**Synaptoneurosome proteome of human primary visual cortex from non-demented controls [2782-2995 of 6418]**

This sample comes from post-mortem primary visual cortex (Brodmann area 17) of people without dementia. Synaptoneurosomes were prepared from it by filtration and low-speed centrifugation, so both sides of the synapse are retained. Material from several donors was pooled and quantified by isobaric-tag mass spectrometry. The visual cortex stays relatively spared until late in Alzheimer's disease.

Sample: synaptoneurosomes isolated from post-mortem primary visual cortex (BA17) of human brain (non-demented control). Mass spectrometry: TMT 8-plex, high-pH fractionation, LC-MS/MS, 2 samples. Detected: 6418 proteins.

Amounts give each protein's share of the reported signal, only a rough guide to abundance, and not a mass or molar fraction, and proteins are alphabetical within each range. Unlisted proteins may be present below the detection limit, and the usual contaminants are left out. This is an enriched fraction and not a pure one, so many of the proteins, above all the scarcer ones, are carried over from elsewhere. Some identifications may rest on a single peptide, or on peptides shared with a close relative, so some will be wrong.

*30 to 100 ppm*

| Gene name | Name | Annotated in |
| --- | --- | --- |
| A8K5C2 | MTOR-associated protein MEAK7 |  |
| ACADS | Short-chain specific acyl-CoA dehydrogenase, mitochondrial | mitochondrion |
| ACBD5 | Acyl-CoA-binding domain-containing protein 5 | peroxisome |
| ADK | Adenosine kinase | nucleus and cytoplasm |
| ADO | 2-aminoethanethiol dioxygenase |  |
| AGO1 | Protein argonaute-1 | cytoplasm and p-body |
| AGRN | Agrin | secreted and extracellular space |
| AHCYL2 | Adenosylhomocysteinase 3 | cytoplasm and microsome |
| AIMP2 | Aminoacyl tRNA synthase complex-interacting multifunctional protein 2 | cytoplasm and cytosol |
| ANAPC7 | Anaphase-promoting complex subunit 7 | cytoplasm and cytoskeleton |
| API5 | Apoptosis inhibitor 5 | nucleus and cytoplasm |
| APLP1 | Amyloid beta precursor like protein 1 | cell membrane and cytoplasm |
| APRT | Adenine phosphoribosyltransferase | cytoplasm |
| ARAP2 | Arf-GAP with Rho-GAP domain, ANK repeat and PH domain-containing protein 2 | cytoplasm |
| ARFIP2 | Arfaptin-2 | Golgi |
| ARIH1 | E3 ubiquitin-protein ligase ARIH1 | cytoplasm and nucleus |
| ARL15 | ADP-ribosylation factor-like protein 15 |  |
| ARL6 | ADP-ribosylation factor-like protein 6 | cell projection and cilium membrane |
| ARMC1 | Armadillo repeat-containing protein 1 | cytoplasm and mitochondrion |
| ATCAY | Caytaxin | cell projection and axon |
| ATP5MJ | ATP synthase F(0) complex subunit j, mitochondrial | mitochondrion |
| ATP6AP2 | Renin receptor | endoplasmic reticulum and lysosome |
| BBOX1 | Gamma-butyrobetaine dioxygenase | cytoplasm |
| BCAT1 | Branched-chain-amino-acid aminotransferase, cytosolic | cytoplasm |
| BLMH | Bleomycin hydrolase | cytoplasm and cytoplasmic granule |
| BMERB1 | bMERB domain-containing protein 1 |  |
| CABP1 | Calcium-binding protein 1 | cytoplasm and cytoskeleton |
| CACNG8 | Voltage-dependent calcium channel gamma-8 subunit | cell membrane and postsynaptic density membrane |
| CCDC90B | Coiled-coil domain-containing protein 90B, mitochondrial | mitochondrion |
| CDH11 | Cadherin-11 | cell membrane |
| CDH18 | Cadherin-18 | cell membrane |
| CEP97 | Centrosomal protein of 97 kDa | cytoplasm and cytoskeleton |
| CETN2/CETN1 | Centrin-2 | cytoplasm and cytoskeleton |
| CHMP7 | Charged multivesicular body protein 7 | cytoplasm and nucleus |
| CLEC2L | C-type lectin domain family 2 member L | membrane |
| CLTCL1 | Clathrin heavy chain 2 | cytoplasmic vesicle membrane and membrane |
| CNBP | CCHC-type zinc finger nucleic acid binding protein | nucleus and cytoplasm |
| CNN3 | Calponin-3 |  |
| CNPY3 | Protein canopy homolog 3 | endoplasmic reticulum |
| COA5 | Cytochrome c oxidase assembly factor 5 |  |
| COX7A1 | Cytochrome c oxidase subunit 7A1, mitochondrial | mitochondrion |
| CPLX3/CPLX4 | Complexin-3 | synapse and cell membrane |
| CPOX | Oxygen-dependent coproporphyrinogen-III oxidase, mitochondrial | mitochondrion |
| CRYZL1 | Quinone oxidoreductase-like protein 1 | early endosome |
| CSNK1A1 | Casein kinase I isoform alpha | cytoplasm and cytoskeleton |
| CYTH1 | Cytohesin-1 | cell membrane and cytoplasm |
| DDOST | Dolichyl-diphosphooligosaccharide--protein glycosyltransferase 48 kDa subunit | endoplasmic reticulum |
| DENND4B | DENN domain-containing protein 4B | Golgi |
| DIABLO | Diablo IAP-binding mitochondrial protein | mitochondrion and cytoplasm |
| DNAJC3 | DnaJ homolog subfamily C member 3 | endoplasmic reticulum |
| DRG2 | Developmentally-regulated GTP-binding protein 2 | nucleus and cytoplasm |
| DUSP26 | Dual specificity protein phosphatase 26 | cytoplasm and nucleus |
| EGLN1 | Egl nine homolog 1 | cytoplasm and nucleus |
| EML1 | Echinoderm microtubule-associated protein-like 1 | cytoplasm and perinuclear region |
| EML6 | Echinoderm microtubule-associated protein-like 6 | cytoplasm and cytoskeleton |
| ENAH | Protein enabled homolog | cytoplasm and cytoskeleton |
| FAM171A2 | Protein FAM171A2 | membrane |
| FAM98A | Protein FAM98A |  |
| FRMD5 | FERM domain-containing protein 5 | membrane and cell junction |
| GAA | Lysosomal alpha-glucosidase | lysosome |
| GALK1 | Galactokinase |  |
| GGA1 | ADP-ribosylation factor-binding protein GGA1 | Golgi and endosome membrane |
| GHITM | Growth hormone-inducible transmembrane protein | mitochondrion |
| GLS2 | Glutaminase liver isoform, mitochondrial | mitochondrion |
| GM2A | Ganglioside GM2 activator | lysosome |
| GNB4 | Guanine nucleotide-binding protein subunit beta-4 |  |
| GNG10 | Guanine nucleotide-binding protein G(I)/G(S)/G(O) subunit gamma-10 | cell membrane |
| GOLGB1 | Golgin subfamily B member 1 | Golgi |
| GRIK2 | Glutamate receptor ionotropic, kainate 2 | cell membrane and postsynaptic cell membrane |
| H1-0 | Histone H1.0 | nucleus and chromosome |
| H2AX/H2AC25/H2AC7/… | Histone H2AX | nucleus and chromosome |
| HDAC5 | Histone deacetylase 5 | nucleus and cytoplasm |
| HECTD3 | E3 ubiquitin-protein ligase HECTD3 | cytoplasm and perinuclear region |
| HNRNPDL | Heterogeneous nuclear ribonucleoprotein D-like | nucleus and cytoplasm |
| HNRNPH3 | Heterogeneous nuclear ribonucleoprotein H3 | nucleus |
| IFIT1/IFIT1B | Antiviral innate immune response effector IFIT1 | cytoplasm |
| ILDR2 | Immunoglobulin-like domain-containing receptor 2 |  |
| ILF2 | Interleukin enhancer-binding factor 2 | nucleus and nucleolus |
| INSR | Insulin receptor | cell membrane and late endosome |
| ITM2C | Integral membrane protein 2C | lysosome and cell membrane |
| JAKMIP1 | Janus kinase and microtubule-interacting protein 1 | cytoplasm and cytoskeleton |
| KATNAL1 | Katanin p60 ATPase-containing subunit A-like 1 | cytoplasm and cytoskeleton |
| KAZN | Kazrin | cytoplasm and cytoskeleton |
| KCNB1 | Potassium voltage-gated channel subfamily B member 1 | cell membrane and perikaryon |
| KCNH1 | Voltage-gated delayed rectifier potassium channel KCNH1 | cell membrane and nucleus |
| KDSR | 3-ketodihydrosphingosine reductase | endoplasmic reticulum |
| KIAA1549 | UPF0606 protein KIAA1549 | membrane and cell projection |
| KSR1 | Kinase suppressor of Ras 1 | cytoplasm and membrane |
| LGI4 | Leucine-rich repeat LGI family member 4 | secreted |
| LRFN5 | Leucine-rich repeat and fibronectin type-III domain-containing protein 5 | membrane |
| LRRC8D | Volume-regulated anion channel subunit LRRC8D | cell membrane and endoplasmic reticulum |
| LYRM7 | Complex III assembly factor LYRM7 | mitochondrion |
| MARK1 | Serine/threonine-protein kinase MARK1 | cell membrane and cytoplasm |
| MERTK | Tyrosine-protein kinase Mer | cell membrane |
| MINDY1 | Ubiquitin carboxyl-terminal hydrolase MINDY-1 |  |
| MMAA | Methylmalonic aciduria type A protein, mitochondrial | mitochondrion and cytoplasm |
| MPC2 | Mitochondrial pyruvate carrier 2 | mitochondrion |
| MRPL58 | Large ribosomal subunit protein mL62 | mitochondrion |
| MRPS12 | Small ribosomal subunit protein uS12m | mitochondrion |
| MRPS23 | Small ribosomal subunit protein mS23 | mitochondrion |
| MSRA | Mitochondrial peptide methionine sulfoxide reductase | mitochondrion and cytoplasm |
| MSRB2 | Methionine-R-sulfoxide reductase B2, mitochondrial | mitochondrion |
| MTAP | S-methyl-5'-thioadenosine phosphorylase | cytoplasm and nucleus |
| MTMR6 | Phosphatidylinositol-3,5-bisphosphate 3-phosphatase MTMR6 | cytoplasm and endoplasmic reticulum |
| MTPN | Myotrophin | cytoplasm and nucleus |
| MVB12B | Multivesicular body subunit 12B | endosome and late endosome membrane |
| MVK | Mevalonate kinase | cytoplasm and peroxisome |
| NARS2 | Asparaginyl-tRNA synthetase | mitochondrion |
| NCLN | BOS complex subunit NCLN | endoplasmic reticulum |
| NDUFAF1 | Complex I intermediate-associated protein 30, mitochondrial | mitochondrion |
| NDUFAF7 | Protein arginine methyltransferase NDUFAF7, mitochondrial | mitochondrion |
| NELL2 | Protein kinase C-binding protein NELL2 | secreted |
| NFU1 | NFU1 iron-sulfur cluster scaffold homolog, mitochondrial | mitochondrion and cytoplasm |
| NIPSNAP3B | Protein NipSnap homolog 3B |  |
| NKIRAS1 | NF-kappa-B inhibitor-interacting Ras-like protein 1 | cytoplasm |
| NLGN3 | Neuroligin-3 | cell membrane and synapse |
| NRXN2 | Neurexin-2 | presynaptic cell membrane |
| NT5DC1 | 5'-nucleotidase domain-containing protein 1 |  |
| NUDT3 | Diphosphoinositol polyphosphate phosphohydrolase 1 | cytoplasm and nucleus |
| NUDT4/NUDT4B | Diphosphoinositol polyphosphate phosphohydrolase 2 | cytoplasm |
| OGFRL1 | Opioid growth factor receptor-like protein 1 |  |
| OPA3 | Optic atrophy 3 protein | mitochondrion |
| OSBPL9 | Oxysterol-binding protein-related protein 9 | late endosome membrane and Golgi |
| PABPC4 | Polyadenylate-binding protein 4 | cytoplasm |
| PARP4 | Protein mono-ADP-ribosyltransferase PARP4 | cytoplasm and nucleus |
| PARVA | Alpha-parvin | cell junction and focal adhesion |
| PDE12 | 2',5'-phosphodiesterase 12 | mitochondrion |
| PDE4D | 3',5'-cyclic-AMP phosphodiesterase 4D | apical cell membrane and cytoplasm |
| PDLIM5 | PDZ and LIM domain protein 5 | postsynaptic density and presynapse |
| PDP1 | [Pyruvate dehydrogenase [acetyl-transferring]]-phosphatase 1, mitochondrial | mitochondrion |
| PEX11B | Peroxisomal membrane protein 11B | peroxisome |
| PIK3C2A | Phosphatidylinositol 4-phosphate 3-kinase C2 domain-containing subunit alpha | cell membrane and cytoplasmic vesicle |
| PLEKHA2 | Pleckstrin homology domain-containing family A member 2 | cytoplasm and cell membrane |
| PLXND1 | Plexin-D1 | cell membrane and cell projection |
| POMGNT2 | Protein O-linked-mannose beta-1,4-N-acetylglucosaminyltransferase 2 | endoplasmic reticulum |
| PPFIA1 | Liprin-alpha-1 | cytoplasm and cell cortex |
| PPM1E | Protein phosphatase 1E | nucleus and cytoplasm |
| PPP1R12C | Protein phosphatase 1 regulatory subunit 12C | cytoplasm and cytoskeleton |
| PPP1R3F | Protein phosphatase 1 regulatory subunit 3F | membrane |
| PPP3CC | Serine/threonine-protein phosphatase 2B catalytic subunit gamma isoform | mitochondrion |
| PPP6R3 | Serine/threonine-protein phosphatase 6 regulatory subunit 3 | cytoplasm and nucleus |
| PRUNE1 | Exopolyphosphatase PRUNE1 | cytoplasm and nucleus |
| PTP4A1 | Protein tyrosine phosphatase type IVA 1 | cell membrane and early endosome |
| PTPMT1 | Phosphatidylglycerophosphatase and protein-tyrosine phosphatase 1 | mitochondrion |
| PTPRK | Receptor-type tyrosine-protein phosphatase kappa | cell junction and adherens junction |
| PVALB | Parvalbumin alpha |  |
| PYCR3 | Pyrroline-5-carboxylate reductase 3 | cytoplasm |
| Q6N092 | cDNA FLJ41552 fis, clone COLON2004478, highly similar to Protein Tro alpha1 H,myeloma |  |
| RAB4A | Ras-related protein Rab-4A | membrane and cytoplasm |
| RAB8B | Ras-related protein Rab-8B | cell membrane and cytoplasmic vesicle |
| RABL3 | Rab-like protein 3 |  |
| RAE1 | mRNA export factor RAE1 | cytoplasm and nucleus |
| RANBP9 | Ran-binding protein 9 | cytoplasm and nucleus |
| RBBP4 | Histone-binding protein RBBP4 | nucleus and chromosome |
| RBP1 | Retinol-binding protein 1 | cytoplasm and lipid droplet |
| REEP1 | Receptor expression-enhancing protein 1 | membrane and mitochondrion |
| RGN | Regucalcin | cytoplasm |
| RNF123 | E3 ubiquitin-protein ligase RNF123 | cytoplasm |
| RNF214 | RING finger protein 214 |  |
| RO60 | RNA-binding protein RO60 | cytoplasm |
| ROBO2 | Roundabout homolog 2 | membrane |
| RPA1 | Replication protein A 70 kDa DNA-binding subunit | nucleus and pml body |
| RPL18A | Large ribosomal subunit protein eL20 | cytoplasm |
| RPS25 | Small ribosomal subunit protein eS25 | cytoplasm |
| RRAS | Ras-related protein R-Ras | cell membrane |
| RTN4IP1 | NAD(P)H oxidoreductase RTN4IP1, mitochondrial | mitochondrion |
| RUNDC3A | RUN domain-containing protein 3A |  |
| SEC14L2 | SEC14-like protein 2 | cytoplasm and nucleus |
| SERPINE2 | Glia-derived nexin | secreted and extracellular space |
| SERPINI1 | Neuroserpin | secreted and cytoplasmic vesicle |
| SF3B3 | Splicing factor 3B subunit 3 | nucleus |
| SFXN4 | Sideroflexin-4 | mitochondrion |
| SKIC2 | Superkiller complex protein 2 | nucleus and cytoplasm |
| SKIC8 | Superkiller complex protein 8 | nucleus and cytoplasm |
| SLC39A10 | Zinc transporter ZIP10 | cell membrane and apical cell membrane |
| SLC43A2 | Large neutral amino acids transporter small subunit 4 | cell membrane and basolateral cell membrane |
| SLC6A9 | Sodium- and chloride-dependent glycine transporter 1 | cell membrane |
| SLC7A11 | Cystine/glutamate transporter | cell membrane and cell projection |
| SMAP2 | Stromal membrane-associated protein 2 | cytoplasm |
| SPIRE1 | Protein spire homolog 1 | cytoplasm and cytoskeleton |
| SQOR | Sulfide:quinone oxidoreductase, mitochondrial | mitochondrion |
| SRR | Serine racemase |  |
| SRSF3 | Serine/arginine-rich splicing factor 3 | nucleus and cytoplasm |
| STAT5B | Signal transducer and activator of transcription 5B | cytoplasm and nucleus |
| STX16 | Syntaxin-16 | Golgi and cytoplasm |
| STX5 | Syntaxin-5 | endoplasmic reticulum and Golgi |
| SUOX | Sulfite oxidase, mitochondrial | mitochondrion |
| SVIP/CCDC194 | Small VCP/p97-interacting protein | membrane and smooth endoplasmic reticulum membrane |
| SYNGR2 | Synaptogyrin-2 | cytoplasmic vesicle membrane and cytoplasmic vesicle |
| SYNJ2BP-COX16 | SYNJ2BP-COX16 readthrough |  |
| SYT5 | Synaptotagmin-5 | cytoplasmic vesicle and secretory vesicle |
| TAGLN2 | Transgelin-2 |  |
| TAMM41 | Phosphatidate cytidylyltransferase, mitochondrial | mitochondrion |
| TBC1D5 | TBC1 domain family member 5 | endosome membrane and cytoplasmic vesicle |
| TCEAL6 | Transcription elongation factor A protein-like 6 | nucleus |
| TCP11L1 | T-complex protein 11-like protein 1 |  |
| TK2 | Thymidine kinase 2, mitochondrial | mitochondrion |
| TMCC1 | Transmembrane and coiled-coil domains protein 1 | endoplasmic reticulum |
| TMED10 | Transmembrane emp24 domain-containing protein 10 | endoplasmic reticulum and Golgi |
| TMEM132A | Transmembrane protein 132A | Golgi and endoplasmic reticulum |
| TMEM245 | Transmembrane protein 245 | membrane |
| TMPO | Lamina-associated polypeptide 2, isoforms beta/gamma | nucleus and cytoplasm |
| TMX4 | Thioredoxin-related transmembrane protein 4 | nucleus and endoplasmic reticulum |
| TOMM40L | Mitochondrial import receptor subunit TOM40B | mitochondrion |
| TPMT | Thiopurine S-methyltransferase | cytoplasm |
| TRAPPC11 | Trafficking protein particle complex subunit 11 | Golgi |
| TRAPPC4 | Trafficking protein particle complex subunit 4 | postsynaptic cell membrane and Golgi |
| TRAPPC6B | Trafficking protein particle complex subunit 6B | Golgi and endoplasmic reticulum |
| TUBB2B | Tubulin beta-2B chain | cytoplasm and cytoskeleton |
| TXLNA | Alpha-taxilin |  |
| UNC5A | Netrin receptor UNC5A | cell membrane and membrane raft |
| UVRAG | UV radiation resistance-associated gene protein | late endosome and lysosome |
| VPS26C | Vacuolar protein sorting-associated protein 26C | endosome |
| WDR11 | WD repeat-containing protein 11 | cytoplasm and cytoskeleton |